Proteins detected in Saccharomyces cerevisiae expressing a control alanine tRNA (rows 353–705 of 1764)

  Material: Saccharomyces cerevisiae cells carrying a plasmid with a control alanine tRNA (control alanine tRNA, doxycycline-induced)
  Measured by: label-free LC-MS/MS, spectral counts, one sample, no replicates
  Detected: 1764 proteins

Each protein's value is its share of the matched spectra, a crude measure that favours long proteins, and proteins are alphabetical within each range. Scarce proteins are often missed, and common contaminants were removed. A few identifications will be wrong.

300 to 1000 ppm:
gene,accession,protein_name
AAP1,P37898,Alanine/arginine aminopeptidase
AAT2,P23542,"Aspartate aminotransferase, cytoplasmic"
ACO2,P39533,"Homocitrate dehydratase, mitochondrial"
ADE12,P80210,Adenylosuccinate synthetase
ADE13,Q05911,Adenylosuccinate lyase
ADE2,P21264,Phosphoribosylaminoimidazole carboxylase
ADK1,P07170,Adenylate kinase
ADP1,P25371,Probable ATP-dependent permease
AGP1,P25376,General amino acid permease AGP1
AIP1,P46680,Actin-interacting protein 1
AKR1,P39010,Palmitoyltransferase AKR1
ALD4,P46367,"Potassium-activated aldehyde dehydrogenase, mitochondrial"
ALD5,P40047,"Aldehyde dehydrogenase 5, mitochondrial"
ALT1,P52893,"Alanine aminotransferase, mitochondrial"
AMD1,P15274,AMP deaminase
APE1,P14904,Vacuolar aminopeptidase 1
APE2,P32454,"Aminopeptidase 2, mitochondrial"
APL2,P36000,AP-1 complex subunit beta-1
APL3,P38065,AP-2 complex subunit alpha
APL6,P46682,AP-3 complex subunit beta
ARG3,P05150,Ornithine carbamoyltransferase
ARO10,Q06408,Transaminated amino acid decarboxylase
ASG1,P40467,Activator of stress genes 1
ATG18,P43601,Autophagy-related protein 18
AYR1,P40471,NADPH-dependent 1-acyldihydroxyacetone phosphate reductase
BEM2,P39960,GTPase-activating protein BEM2/IPL2
BMH1,P29311,Protein BMH1
BPT1,P14772,Bile pigment transporter 1
BRR2,P32639,Pre-mRNA-splicing helicase BRR2
CBF5,P33322,H/ACA ribonucleoprotein complex subunit CBF5
CBK1,P53894,Serine/threonine-protein kinase CBK1
CCT2,P39076,T-complex protein 1 subunit beta
CCT4,P39078,T-complex protein 1 subunit delta
CCT5,P40413,T-complex protein 1 subunit epsilon
CDC1,P40986,Cell division control protein 1
CDC10,P25342,Cell division control protein 10
CDC11,P32458,Cell division control protein 11
CDC12,P32468,Cell division control protein 12
CHO2,P05374,Phosphatidylethanolamine N-methyltransferase
CIT1,P00890,"Citrate synthase, mitochondrial"
CKA1,P15790,Casein kinase II subunit alpha
CKI1,P20485,Choline kinase
COY1,P34237,Protein CASP
CPA1,P07258,Carbamoyl phosphate synthase arginine-specific small chain
CRM1,P30822,Exportin-1
CSE1,P33307,Importin alpha re-exporter
CWH41,P53008,Mannosyl-oligosaccharide glucosidase
CYR1,P08678,Adenylate cyclase
CYS3,P31373,Cystathionine gamma-lyase
CYS4,P32582,Cystathionine beta-synthase
DAP2,P18962,Dipeptidyl aminopeptidase B
DCS1,Q06151,m7GpppX diphosphatase
DET1,Q99288,Broad-range acid phosphatase DET1
DHH1,P39517,ATP-dependent RNA helicase DHH1
DHR2,P36009,Probable ATP-dependent RNA helicase DHR2
DIC1,Q06143,Mitochondrial dicarboxylate transporter
DIP2,Q12220,U3 small nucleolar RNA-associated protein 12
DLD3,P39976,D-2-hydroxyglutarate--pyruvate transhydrogenase DLD3
DNM1,P54861,Dynamin-related protein DNM1
DOA1,P36037,Protein DOA1
DOP1,Q03921,Protein DOP1
DSK2,P48510,Ubiquitin domain-containing protein DSK2
"DUR1,2",P32528,Urea amidolyase
DUS3,Q06053,tRNA-dihydrouridine(47) synthase [NAD(P)(+)]
ECM14,P38836,Inactive metallocarboxypeptidase ECM14
ELP2,P42935,Elongator complex protein 2
EMI2,Q04409,Putative glucokinase-2
EMP47,P43555,Protein EMP47
ENA1,P13587,Sodium/potassium exporting P-type ATPase 1
ENP1,P38333,Essential nuclear protein 1
ENP2,P48234,Ribosome biogenesis protein ENP2
ERG1,P32476,Squalene epoxidase ERG1
ERG10,P41338,Acetyl-CoA acetyltransferase
ERG6,P25087,Sterol 24-C-methyltransferase ERG6
ERG8,P24521,Phosphomevalonate kinase
ERG9,P29704,Squalene synthase ERG9
ERV25,P54837,Endoplasmic reticulum vesicle protein 25
ERV46,P39727,ER-derived vesicles protein ERV46
EXG1,P23776,"Glucan 1,3-beta-glucosidase I/II"
FBA1,P14540,Fructose-bisphosphate aldolase
FET3,P38993,Iron transport multicopper oxidase FET3
FMP27,Q06179,"Protein FMP27, mitochondrial"
FPR3,P38911,Peptidyl-prolyl cis-trans isomerase
FSF1,Q12029,Sideroflexin FSF1
FUN30,P31380,ATP-dependent helicase FUN30
FUR1,P18562,Uracil phosphoribosyltransferase
GAA1,P39012,GPI transamidase component GAA1
GAS1,P22146,"1,3-beta-glucanosyltransferase GAS1"
GAS5,Q08193,"1,3-beta-glucanosyltransferase GAS5"
GCD2,P12754,Translation initiation factor eIF2B subunit delta
GCN2,P15442,eIF-2-alpha kinase GCN2
GCS1,P35197,ADP-ribosylation factor GTPase-activating protein GCS1
GCV2,P49095,"Glycine dehydrogenase (decarboxylating), mitochondrial"
GDI1,P39958,Rab GDP-dissociation inhibitor
GEA1,P47102,ARF guanine-nucleotide exchange factor 1
GIN4,Q12263,Serine/threonine-protein kinase GIN4
GIP3,Q03016,GLC7-interacting protein 3
GLC7,P32598,Serine/threonine-protein phosphatase PP1-2
GLK1,P17709,Glucokinase-1
GLO2,Q05584,"Hydroxyacylglutathione hydrolase, cytoplasmic isozyme"
GND1,P38720,"6-phosphogluconate dehydrogenase, decarboxylating 1"
GPD2,P41911,"Glycerol-3-phosphate dehydrogenase [NAD(+)] 2, mitochondrial"
GSH1,P32477,Glutamate--cysteine ligase
GUP1,P53154,Membrane-bound O-acyltransferase GUP1
HCA4,P20448,ATP-dependent RNA helicase HCA4
HEM2,P05373,Delta-aminolevulinic acid dehydratase
HHF1,P02309,Histone H4
HIS4,P00815,Histidine biosynthesis trifunctional protein
HIS5,P07172,Histidinol-phosphate aminotransferase
HIS7,P33734,Imidazole glycerol phosphate synthase hisHF
HMG1,P12683,3-hydroxy-3-methylglutaryl-coenzyme A reductase 1
HOM2,P13663,Aspartate-semialdehyde dehydrogenase
HRB1,P38922,Serine/arginine (SR)-type shuttling mRNA binding protein HRB1
HRI1,Q05905,Protein HRI1
HRR25,P29295,Casein kinase I homolog HRR25
HSL7,P38274,Protein arginine N-methyltransferase HSL7
HTS1,P07263,"Histidine--tRNA ligase, mitochondrial"
HXK2,P04807,Hexokinase-2
HXT1,P32465,Low-affinity glucose transporter HXT1
IDH2,P28241,"Isocitrate dehydrogenase [NAD] subunit 2, mitochondrial"
IDP1,P21954,"Isocitrate dehydrogenase [NADP], mitochondrial"
IFA38,P38286,Very-long-chain 3-oxoacyl-CoA reductase
IMD3,P50095,Inosine-5'-monophosphate dehydrogenase 3
INO80,P53115,Chromatin-remodeling ATPase INO80
IRC24,P40580,Benzil reductase ((S)-benzoin forming) IRC24
ITR1,P30605,Myo-inositol transporter 1
KAP120,Q02932,Importin beta-like protein KAP120
KAR2,P16474,Endoplasmic reticulum chaperone BiP
KEL1,P38853,Kelch repeat-containing protein 1
KRE5,P22023,Killer toxin-resistance protein 5
KTR1,P27810,"Alpha-1,2 mannosyltransferase KTR1"
KTR3,P38130,Probable mannosyltransferase KTR3
LAA1,P39526,AP-1 accessory protein LAA1
LAP2,Q10740,Leucine aminopeptidase 2
LCB1,P25045,Serine palmitoyltransferase 1
LCP5,P40079,U3 small nucleolar ribonucleoprotein protein LCP5
LEO1,P38439,RNA polymerase-associated protein LEO1
LEU9,Q12166,"2-isopropylmalate synthase 2, mitochondrial"
LSP1,Q12230,Sphingolipid long chain base-responsive protein LSP1
LYS1,P38998,"Saccharopine dehydrogenase [NAD(+), L-lysine-forming]"
LYS9,P38999,"Saccharopine dehydrogenase [NADP(+), L-glutamate-forming]"
MAK11,P20484,Protein MAK11
MAP2,P38174,Methionine aminopeptidase 2
MBF1,O14467,Multiprotein-bridging factor 1
MCK1,P21965,Protein kinase MCK1
MCM7,P38132,DNA replication licensing factor MCM7
MDL2,P33311,"ATP-dependent permease MDL2, mitochondrial"
MDR1,P53258,GTPase-activating protein GYP2
MET13,P53128,Methylenetetrahydrofolate reductase 2
MET22,P32179,"3'(2'),5'-bisphosphate nucleotidase"
MHP1,P43638,MAP-homologous protein 1
MIS1,P09440,"C-1-tetrahydrofolate synthase, mitochondrial"
MNN10,P50108,"Probable alpha-1,6-mannosyltransferase MNN10"
MOT1,P32333,TATA-binding protein-associated factor MOT1
MOT2,P34909,General negative regulator of transcription subunit 4
MRD1,Q06106,Multiple RNA-binding domain-containing protein 1
MSS116,P15424,"ATP-dependent RNA helicase MSS116, mitochondrial"
MVD1,P32377,Diphosphomevalonate decarboxylase
MYO4,P32492,Myosin-4
NAB3,P38996,Nuclear polyadenylated RNA-binding protein 3
NAT1,P12945,N-terminal acetyltransferase A complex subunit NAT1
NCP1,P16603,NADPH--cytochrome P450 reductase
NDC1,P32500,Nucleoporin NDC1
NIT3,P49954,Omega-amidase NIT3
NMA1,Q06178,Nicotinamide/nicotinic acid mononucleotide adenylyltransferase 1
NMD3,P38861,60S ribosomal export protein NMD3
NOC2,P39744,Nucleolar complex protein 2
NOP14,Q99207,Nucleolar complex protein 14
NOP2,P40991,25S rRNA (cytosine(2870)-C(5))-methyltransferase
NOP58,Q12499,Nucleolar protein 58
NOT3,P06102,General negative regulator of transcription subunit 3
NPL6,P32832,Chromatin structure-remodeling complex subunit RSC7
NPR1,P22211,Nitrogen permease reactivator protein
NTH1,P32356,Cytosolic neutral trehalase
NUG1,P40010,Nuclear GTP-binding protein NUG1
NUM1,Q00402,Nuclear migration protein NUM1
NUP145,P49687,Nucleoporin NUP145
NUP188,P52593,Nucleoporin NUP188
NUP57,P48837,Nucleoporin NUP57
NUP82,P40368,Nucleoporin NUP82
NUP84,P52891,Nucleoporin NUP84
OAC1,P32332,Mitochondrial oxaloacetate transport protein
OLA1,P38219,Obg-like ATPase 1
OLE1,P21147,Acyl-CoA desaturase 1
ORC1,P54784,Origin recognition complex subunit 1
OSH2,Q12451,Oxysterol-binding protein homolog 2
PAT1,P25644,Deadenylation-dependent mRNA-decapping factor PAT1
PCM1,P38628,Phosphoacetylglucosamine mutase
PCS60,P38137,Oxalate--CoA ligase
PDR12,Q02785,ATP-dependent permease PDR12
PEX30,Q06169,Peroxisomal membrane protein PEX30
PGA3,Q12746,Plasma membrane-associated coenzyme Q6 reductase PGA3
PGM1,P33401,Phosphoglucomutase 1
PHB2,P50085,Prohibitin-2
PHO3,P24031,Constitutive acid phosphatase
PHO8,P11491,Repressible alkaline phosphatase
PIM1,P36775,"Lon protease homolog, mitochondrial"
PKC1,P24583,Protein kinase C-like 1
PMT2,P31382,Dolichyl-phosphate-mannose--protein mannosyltransferase 2
POL1,P13382,DNA polymerase alpha catalytic subunit A
POL5,P39985,rDNA transcriptional regulator POL5
PPH21,P23594,Serine/threonine-protein phosphatase PP2A-1 catalytic subunit
PRE1,P22141,Proteasome subunit beta type-4
PRE6,P40303,Proteasome subunit alpha type-4
PRO2,P54885,Gamma-glutamyl phosphate reductase
PRS3,P38689,Ribose-phosphate pyrophosphokinase 3
PRS5,Q12265,Ribose-phosphate pyrophosphokinase 5
PSE1,P32337,Importin subunit beta-3
PUP2,P32379,Proteasome subunit alpha type-5
PUT2,P07275,"Delta-1-pyrroline-5-carboxylate dehydrogenase, mitochondrial"
PWP2,P25635,Periodic tryptophan protein 2
PYK2,P52489,Pyruvate kinase 2
RAS1,P01119,Ras-like protein 1
RBG2,P53295,Ribosome-interacting GTPase 2
RCF2,P53721,"Respiratory supercomplex factor 2, mitochondrial"
RDH54,P38086,DNA repair and recombination protein RDH54
REE1,P40893,Regulation of enolase protein 1
RFC2,P40348,Replication factor C subunit 2
RGR1,P19263,Mediator of RNA polymerase II transcription subunit 14
RIB3,Q99258,"3,4-dihydroxy-2-butanone 4-phosphate synthase"
RNR1,P21524,Ribonucleoside-diphosphate reductase large chain 1
RNR2,P09938,Ribonucleoside-diphosphate reductase small chain 1
RPA49,Q01080,DNA-directed RNA polymerase I subunit RPA49
RPL16A,P26784,Large ribosomal subunit protein uL13A
RPL21A,Q02753,Large ribosomal subunit protein eL21A
RPL31B,P0C2H9,Large ribosomal subunit protein eL31B
RPL43A,P0CX25,Large ribosomal subunit protein eL43A
RPL7A,P05737,Large ribosomal subunit protein uL30A
RPL8A,P17076,Large ribosomal subunit protein eL8A
RPN1,P38764,26S proteasome regulatory subunit RPN1
RPS19A,P07280,Small ribosomal subunit protein eS19A
RPS2,P25443,Small ribosomal subunit protein uS5
RPS20,P38701,Small ribosomal subunit protein uS10
RPS24A,P0CX31,Small ribosomal subunit protein eS24A
RPS26A,P39938,Small ribosomal subunit protein eS26A
RPS30A,P0CX33,Small ribosomal subunit protein eS30A
RPS7A,P26786,Small ribosomal subunit protein eS7A
RRP12,Q12754,Ribosomal RNA-processing protein 12
RRP3,P38712,ATP-dependent rRNA helicase RRP3
RRP4,P38792,Exosome complex component RRP4
RRP9,Q06506,Ribosomal RNA-processing protein 9
RSE1,Q04693,Pre-mRNA-splicing factor RSE1
RTS1,P38903,Serine/threonine-protein phosphatase 2A 56 kDa regulatory subunit delta isoform
RTT10,Q08924,tRNA (34-2'-O)-methyltransferase regulator RTT10
SAM2,P19358,S-adenosylmethionine synthase 2
SAP155,P43612,SIT4-associating protein SAP155
SCL1,P21243,Proteasome subunit alpha type-1
SDA1,P53313,Protein SDA1
SDH1,Q00711,"Succinate dehydrogenase [ubiquinone] flavoprotein subunit, mitochondrial"
SDS23,P53172,Protein SDS23
SEC18,P18759,Vesicular-fusion protein SEC18
SEC3,P33332,Exocyst complex component SEC3
SEC31,P38968,Protein transport protein SEC31
SER33,P40510,D-3-phosphoglycerate dehydrogenase 2
SFB2,P53953,SED5-binding protein 2
SFB3,P38810,SED5-binding protein 3
SFT2,P38166,Protein transport protein SFT2
SGD1,Q06132,Suppressor of glycerol defect protein 1
SHE10,P53075,Outer spore wall assembly protein SHE10
SHP1,P34223,UBX domain-containing protein 1
SKI2,P35207,Antiviral helicase SKI2
SKI3,P17883,Superkiller protein 3
SKP1,P52286,Suppressor of kinetochore protein 1
SLA2,P33338,Protein SLA2
SLH1,P53327,RQC trigger complex helicase SLH1
SMC1,P32908,Structural maintenance of chromosomes protein 1
SMT3,Q12306,Ubiquitin-like protein SMT3
SNF2,P22082,Transcription regulatory protein SNF2
SOL3,P38858,6-phosphogluconolactonase 3
SPA2,P23201,Protein SPA2
SPN1,Q06505,Transcription factor SPN1
SPO14,P36126,Phospholipase D1
SPT15,P13393,TATA-box-binding protein
SRP54,P20424,Signal recognition particle subunit SRP54
SRP72,P38688,Signal recognition particle subunit SRP72
SSB2,P40150,Ribosome-associated molecular chaperone SSB2
SSF1,P38789,Ribosome biogenesis protein SSF1
SST2,P11972,Protein SST2
SSZ1,P38788,Ribosome-associated complex subunit SSZ1
STI1,P15705,Heat shock protein STI1
STU2,P46675,Protein STU2
STV1,P37296,"V-type proton ATPase subunit a, Golgi isoform"
SUB2,Q07478,ATP-dependent RNA helicase SUB2
SVL3,Q03088,Styryl dye vacuolar localization protein 3
SXM1,Q04175,Importin beta SMX1
TAF5,P38129,SAGA complex/transcription factor TFIID complex subunit TAF5
TAL1,P15019,Transaldolase
TAO3,P40468,Cell morphogenesis protein PAG1
TCB1,Q12466,Tricalbin-1
TFC4,P33339,Transcription factor tau 131 kDa subunit
TGL1,P34163,Sterol esterase TGL1
THO2,P53552,THO complex subunit 2
THR4,P16120,Threonine synthase
TIF35,Q04067,Eukaryotic translation initiation factor 3 subunit G
TIF4631,P39935,Eukaryotic initiation factor 4F subunit p150
TIF6,Q12522,Eukaryotic translation initiation factor 6
TIM44,Q01852,Mitochondrial import inner membrane translocase subunit TIM44
TOM40,P23644,Mitochondrial import receptor subunit TOM40
TOP1,P04786,DNA topoisomerase 1
TOR2,P32600,Serine/threonine-protein kinase TOR2
TPS1,Q00764,"Alpha,alpha-trehalose-phosphate synthase [UDP-forming] 56 kDa subunit"
TRM1,P15565,"tRNA (guanine(26)-N(2))-dimethyltransferase, mitochondrial"
TRP3,P00937,Multifunctional tryptophan biosynthesis protein
TRR1,P29509,Thioredoxin reductase 1
TSR1,Q07381,Ribosome biogenesis protein TSR1
TY2B-LR2,P0C2J5,Transposon Ty2-LR2 Gag-Pol polyprotein
UBP12,P39538,Ubiquitin carboxyl-terminal hydrolase 12
UBP15,P50101,Ubiquitin carboxyl-terminal hydrolase 15
UBP2,Q01476,Ubiquitin carboxyl-terminal hydrolase 2
UBX7,P38349,UBX domain-containing protein 7
URA7,P28274,CTP synthase 1
URA8,P38627,CTP synthase 2
URB2,P47108,Nucleolar pre-ribosomal-associated protein 2
USO1,P25386,Intracellular protein transport protein USO1
UTP14,Q04500,U3 small nucleolar RNA-associated protein 14
UTP15,Q04305,U3 small nucleolar RNA-associated protein 15
UTP25,P40498,U3 small nucleolar RNA-associated protein 25
UTP7,P40055,U3 small nucleolar RNA-associated protein 7
VAN1,P23642,Mannan polymerase I complex VAN1 subunit
VMA4,P22203,V-type proton ATPase subunit E
VMA6,P32366,V-type proton ATPase subunit d
VMA8,P32610,V-type proton ATPase subunit D
VNX1,P42839,Low affinity vacuolar monovalent cation/H(+) antiporter
VPS1,P21576,Vacuolar protein sorting-associated protein 1
VPS35,P34110,Vacuolar protein sorting-associated protein 35
VTC2,P43585,Vacuolar transporter chaperone complex subunit 2
WBP1,P33767,Dolichyl-diphosphooligosaccharide--protein glycosyltransferase subunit WBP1
YAT2,P40017,Carnitine O-acetyltransferase YAT2
YBR056W,P38081,Uncharacterized glycosyl hydrolase YBR056W
YCG1,Q06680,Condensin complex subunit 3
YCK1,P23291,Casein kinase I homolog 1
YCK3,P39962,Casein kinase I homolog 3
YDL086W,Q07505,Putative carboxymethylenebutenolidase
YER156C,P40093,MYG1 protein YER156C
YFR006W,P43590,Uncharacterized peptidase YFR006W
YGR130C,P53278,Uncharacterized protein YGR130C
YGR266W,P53326,Uncharacterized protein YGR266W
YHB1,P39676,Flavohemoprotein
YHM2,Q04013,Citrate/oxoglutarate carrier protein
YKT6,P36015,Synaptobrevin homolog YKT6
YLR419W,Q06698,Putative ATP-dependent RNA helicase YLR419W
YMR027W,Q04371,Damage-control phosphatase YMR027W
YMR196W,Q04336,Uncharacterized protein YMR196W
YNL115C,P53925,Uncharacterized vacuolar membrane protein YNL115C
YNR021W,P53723,UPF0674 endoplasmic reticulum membrane protein YNR021W
YOP1,Q12402,Protein YOP1
YPK9,Q12697,Vacuolar cation-transporting ATPase YPK9
YPL225W,Q08971,Protein PBDC1 homolog
YPQ1,Q12010,Vacuolar lysine transporter YPQ1
YPT52,P36018,GTP-binding protein YPT52
YRF1-6,P53819,Y' element ATP-dependent helicase protein 1 copy 6
YTA7,P40340,ATPase histone chaperone YTA7
ZRC1,P20107,Vacuolar zinc transporter ZRC1